Title: Ppp1r7 (Protein phosphatase 1 regulatory subunit 7) in Rattus norvegicus

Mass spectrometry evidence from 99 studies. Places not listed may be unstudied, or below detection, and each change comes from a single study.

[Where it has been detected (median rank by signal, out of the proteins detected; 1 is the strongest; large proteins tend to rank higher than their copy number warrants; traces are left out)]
visual cortex  rank 120 of 1900 (1 study)
spermatids  rank 230 of 4200 (1 study)
medial prefrontal cortex  rank 330 of 4500 (1 study)
spermatocytes  rank 340 of 4300 (1 study)
PC12 cells  rank 340 of 3600 (3 studies, 270 to 980)
cerebellum molecular layer  rank 450 of 5100 (1 study)
cerebellar white matter  rank 460 of 4900 (1 study)
hippocampus  rank 430 of 4000 (11 studies, middle half 340 to 500)
medial amygdala  rank 480 of 4500 (1 study)
nucleus accumbens  rank 570 of 5900 (2 studies, 370 to 760)
testis  rank 440 of 3000 (4 studies, 420 to 570)
lateral septum  rank 510 of 3800 (1 study)
brain  rank 500 of 3200 (9 studies, middle half 380 to 520)
neocortex  rank 500 of 3300 (1 study)
Sertoli cells  rank 620 of 4400 (1 study)
frontal cortex  rank 810 of 5800 (2 studies, 740 to 870)
cortical neurons  rank 640 of 3300 (2 studies, 340 to 950)
heart primordium  rank 980 of 7200 (1 study)
INS-1E cells  rank 1200 of 10000 (1 study)
trigeminal ganglion  rank 880 of 4800 (1 study)
neurointermediate lobe of pituitary  rank 1100 of 7400 (2 studies, 1000 to 1200)
lung  rank 950 of 5100 (3 studies, 820 to 1500)
astrocytes  rank 820 of 3700 (1 study)
spinal cord  rank 1000 of 5500 (4 studies, 660 to 1200)
primitive heart tube  rank 1100 of 7100 (1 study)
cultured neuronal cells  rank 1100 of 6300 (1 study)
cardiomyocytes  rank 850 of 3500 (4 studies, 550 to 1000)
left atrium  rank 1100 of 5600 (1 study)
prostate  rank 900 of 3900 (1 study)
cardiac fibroblasts  rank 760 of 2800 (1 study)
right atrium  rank 1100 of 5700 (1 study)
heart  rank 1000 of 4200 (9 studies, middle half 910 to 1300)
right ventricle  rank 1100 of 5300 (1 study)
left ventricle  rank 1200 of 5400 (1 study)
oligodendrocyte precursor cells  rank 940 of 3400 (1 study)
spinal dorsal horn  rank 670 of 1700 (1 study)
heart ventricle  rank 780 of 2100 (1 study)
retina  rank 450 of 690 (1 study)
NR8383 cells  rank 1000 of 3700 (2 studies, 680 to 1400)
INS-1 832/13 cells  rank 980 of 3200 (1 study)
spleen  rank 890 of 2600 (1 study)
NR8383 macrophages  rank 640 of 1300 (1 study)
RCS cells  rank 1100 of 3400 (1 study)
cerebral cortex  rank 1200 of 3900 (1 study)
C6 cells  rank 710 of 1300 (1 study)
thymus  rank 1200 of 3800 (1 study)
heart left ventricle  rank 1200 of 3300 (4 studies, 1000 to 1600)
bone marrow mesenchymal stromal cells  rank 1700 of 7300 (1 study)
ependymal cells  rank 760 of 1100 (1 study)
kidney  rank 1400 of 4000 (6 studies, 1200 to 2200)
liver  rank 1300 of 3400 (9 studies, middle half 1100 to 1800)
skeletal muscle  rank 1300 of 2600 (2 studies, 950 to 1600)
muscle  rank 960 of 1400 (1 study)
ovary  rank 1300 of 2400 (1 study)
kidney tubules  rank 2000 of 5900 (1 study)
glomerulus  rank 2100 of 6200 (1 study)
colon  rank 1200 of 1800 (1 study)
INS-1 cells  rank 2000 of 5000 (1 study)
cochlea  rank 1400 of 2000 (1 study)
atrial cardiomyocytes  rank 2100 of 4400 (1 study)
cardiomyocyte-neuron co-culture  rank 1700 of 2500 (1 study)
submandibular gland  rank 2600 of 4700 (1 study)
R28 cells  rank 2700 of 4200 (1 study)

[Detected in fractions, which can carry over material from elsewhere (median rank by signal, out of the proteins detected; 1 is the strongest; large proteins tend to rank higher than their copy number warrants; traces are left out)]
prefrontal cortex, cytosol  rank 98 of 1200 (2 studies, 97 to 99)
prefrontal cortex, synaptosol  rank 120 of 850 (1 study)
hippocampus, synaptoneurosomes  rank 350 of 3800 (1 study)
cultured neurons, membranes  rank 310 of 2300 (1 study)
prefrontal cortex, non-synaptic mitochondria  rank 210 of 960 (1 study)
INS-1E cells, cytoplasm  rank 700 of 6800 (1 study)
striatum, membranes  rank 480 of 2400 (1 study)
PC12 cells, culture medium  rank 530 of 1900 (1 study)
frontal cortex, synaptosomes  rank 1200 of 6700 (1 study)

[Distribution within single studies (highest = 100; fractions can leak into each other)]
brain 100, testis 91, spleen 28, lung 26, down to kidney 19
testis 100, lung 31, skeletal muscle 25, kidney 23
testis 100, brain 97, liver 32, kidney 32
microvascular fragment spheroids 100, angiotumoroids 63, tumor cell spheroids 45
fractions of INS-1E cells: cytoplasm 100, whole 36, nucleus 2, membranes 2

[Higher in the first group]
3 days of differentiation vs undifferentiated myoblasts [membrane-enriched fraction of rat L6 myoblast cell line differentiated into myotubes]: 1.3-fold (n=3)
7-day myotubes vs undifferentiated myoblasts [membrane-enriched fraction of rat L6 myoblast cell line differentiated into myotubes]: 1.7-fold (n=3)

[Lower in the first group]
angiotumoroid (tumor cells plus microvascular fragments) vs microvascular fragment spheroid [angiotumoroids of primary rat breast tumor cells co-cultured with adipose-derived microvascular fragments in low-attachment culture vs spheroids of rat adipose-derived microvascular fragments grown in low-attachment culture]: 1.6-fold (n=4)

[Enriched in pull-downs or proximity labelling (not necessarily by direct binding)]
TTBK2 pull-down vs GFP control [streptavidin pull-downs of biotinylated proteins from cultured rat cortical neurons expressing BioID2 fusions]: 2.8-fold (n=3)

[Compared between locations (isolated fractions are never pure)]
brain vs liver [Rattus norvegicus]: 2.4-fold higher (n=3)
cytoplasm vs total lysate [Rattus norvegicus INS-1E cells]: 2-fold higher (n=3)
membrane fraction vs total lysate [Rattus norvegicus INS-1E cells]: 28-fold lower (n=3)
nucleus vs total lysate [Rattus norvegicus INS-1E cells]: 16-fold lower (n=3)
liver vs brain [Rattus norvegicus]: 5.4-fold lower (n=8, technical repeats)
testis vs liver, both fresh frozen [Rattus norvegicus]: 6-fold higher (n=4)
testis vs kidney [Rattus norvegicus]: 4.6-fold higher (n=4)
testis vs liver [Rattus norvegicus]: 2.8-fold higher (n=3)

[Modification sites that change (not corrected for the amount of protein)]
S12 phosphorylation (Q5HZV9): thapsigargin vs untreated [differentiated rat L6 myotubes]: 2.2-fold higher (n=4)
S12 phosphorylation (Q5HZV9): hyperosmotic stress vs untreated [differentiated rat L6 myotubes]: 3.1-fold higher (n=3)
S44 phosphorylation (Q5HZV9): DNP vs untreated [differentiated rat L6 myotubes]: 2.5-fold higher (n=4)
S44 phosphorylation (Q5HZV9): aripiprazole vs untreated [differentiated rat L6 myotubes]: 2.7-fold higher (n=4)
S44 phosphorylation (Q5HZV9): hyperosmotic stress vs untreated [differentiated rat L6 myotubes]: 1.8-fold higher (n=3)
S47 phosphorylation (Q5HZV9): aripiprazole vs untreated [differentiated rat L6 myotubes]: 2.7-fold higher (n=4)
S47 phosphorylation (Q5HZV9): hyperosmotic stress vs untreated [differentiated rat L6 myotubes]: 1.9-fold higher (n=3)